Biphenyl hydrolase like (bphl) in Danio rerio [A0A0G2KLD8]

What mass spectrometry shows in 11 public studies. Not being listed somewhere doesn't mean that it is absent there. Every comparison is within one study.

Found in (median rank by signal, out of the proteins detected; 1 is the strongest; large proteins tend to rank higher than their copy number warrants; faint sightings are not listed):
- liver — #910 of 5200 (1 study)
- heart — #590 of 1200 (1 study)
- ventricle — #1500 of 5000 (1 study)
- atrium — #1700 of 5300 (1 study)
- embryo — #1800 of 5700 (2 studies, 1400 to 2200)
- endothelial cells — #1100 of 2000 (1 study)
- larva — #2100 of 6000 (1 study)
- PAC2 cells — #2200 of 6400 (1 study)
- eye — #1700 of 2700 (1 study)
- larval trunk — #3000 of 5700 (1 study)
- sperm — #2800 of 4700 (1 study)

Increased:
- zebrafish PAC2 embryonic cell line cultured cells; day 18 (early stationary phase) vs day 7 (mid-exponential phase): 1.6x (n=3)